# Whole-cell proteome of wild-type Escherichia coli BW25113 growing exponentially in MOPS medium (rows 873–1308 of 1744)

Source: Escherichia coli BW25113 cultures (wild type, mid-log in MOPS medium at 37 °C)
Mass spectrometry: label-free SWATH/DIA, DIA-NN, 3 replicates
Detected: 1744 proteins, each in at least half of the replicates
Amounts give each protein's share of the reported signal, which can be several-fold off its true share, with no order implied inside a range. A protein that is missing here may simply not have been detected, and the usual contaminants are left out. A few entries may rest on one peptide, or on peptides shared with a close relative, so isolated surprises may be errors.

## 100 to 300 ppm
arnA
aroC
aroP
bglX
darP
ddlB
emrA
folC
fruA
fruK
ftsA
gabD
galE
gatD
gcvR
gmk
gph
gsiA
hmp
ilvH
lepB
ligA
livM
lldD
lptE
mdaB
menI
mnmG
pflA
psd
pspA
puuE
qorA
rcsF
rlmN
rluC
rseP
sohB
tldD
yaaA
yajD
ybaK
ybhA
yceB
ycgL
ychN
ydhF
yejL
yfaY
yfeX
yggS
ygiC
yiaF
yibT
yjiA
yqfB
yqgE

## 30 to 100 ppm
add
agp
ahr
ais
alaA
alaC
alr
amyA
arcB
argF
argP
argR
aroE
aroL
artP
baeR
basR
bepA
betB
bioB
bioD1
bolA
btuD
cbpA
cdd
cfa
cmoB
coaA
coaBC
coaD
cobB
copA
corA
corC
cpdB
cra
cyaY
cycA
cydB
cysC
cysE
cysG
dapE
dapF
dedD
deoA
dgkA
diaA
dkgA
dkgB
dnaB
dnaX
dppF
dsbB
dsbG
dsdA
dusA
dxs
eco
efeO
elaA
eptA
erfK
evgA
fabY
fadB
fadR
fdhE
fimA
fkpB
fldB
fnr
folA
frdA
frdB
frmR
fruB
ftsE
ftsI
ftsN
ftsP
ftsX
fucU
gadC
galK
glcG
glgP
glgX
glnQ
gloB
glpR
glpX
gltL
gpmB
gppA
gpsA
gshA
gsiB
gsk
gutQ
hcxA
hemE
hemN
hflD
hflX
hha
hisI
holE
hscA
hxpA
hybC
iaaA
iadA
ispA
ispD
kch
kdgK
lexA
lipB
loiP
lolD
lpoB
lptG
lpxC
lpxM
lysA
lysU
malK
malQ
malT
mdoD
mdoH
metR
mgsA
mioC
mlaF
mmuM
mnmE
mntR
moaD
moaE
modA
modF
mog
mppA
mraY
mraZ
mrcB
mreC
msbA
mtfA
mtlA
mtlD
mug
mukE
mukF
murB
murC
murD
murF
murG
nadB
nagA
nagC
nagZ
narP
nemA
nfo
nudE
nudF
nudJ
nuoH
oppB
otsA
panD
parE
patA
pcnB
pdeL
pdxI
pdxJ
pdxY
pepE
pepT
pgsA
phoB
phoU
pliG
plsC
polA
ppk
ppnN
ppsR
pptA
ppx
pqiB
prfA
prmA
proP
proX
proY
pssA
pstB
pth
ptrA
ptsN
ptsP
purN
putA
putP
puuC
puuR
pxpB
pxpC
qmcA
qorB
queA
queC
queE
queF
radA
rbsK
rcnB
relA
relB
rfbC
rffG/rfbB
ribD
ribF
rimP
rlhA
rlmB
rlmJ
rlmL
rlmM
rlpA
rna
rng
rnk
rnpA
rob
rpoN
rseB
rsfS
rsgA
rsmA
rsmB
rsmE
rsmG
rsmI
rstA
secF
selA
selB
serB
slmA
slt
sodC
speC
sppA
sspB
tamA
tas
tcyN
tesA
tesB
thiH
thyA
tmk
treA
trmA
trmD
trpR
truB
truD
trxC
tsaE
ttcA
tyrR
ubiB
ubiD
ubiG
ubiI
udk
ung
uspD
uup
uvrA
uvrB
uvrY
uxuA
waaA
waaF
wbbJ
wbbK
wecB
wecC
wecE
wzzE
xseB
yacL
yadG
yaeP
yaiL
yajL
ybdL
ybeY
ybhB
ybhG
ybiV
ybjN
ycbX
yccJ
ycfH
ycgM
yciA
yciH
yciI
yciK
yciN
yciT
yciW
ydbK
ydcF
ydcI
ydcY
ydhQ
ydiH
yeaC
yebG
yebV
yecA
yecD
yedE
yegP
yeiG
yfcD
yfcH
yfdH
yfeY
yffB
yfhM
ygdI
ygdR
ygfB
yggN
yhaJ
yhbW
yheO
yheS
yheV
yhjJ
yibF
yicH
yigA
yigI
yihX
yjaG
yjdC
yjdJ
yjgM
yjhU
yjjX
ymdB
yncE
ynfB
ynhG
ypfH
yqcA
yqcC
yqhD
yqjI
ysgA
ytfQ
zapA
zapD
zapE
zipA
znuA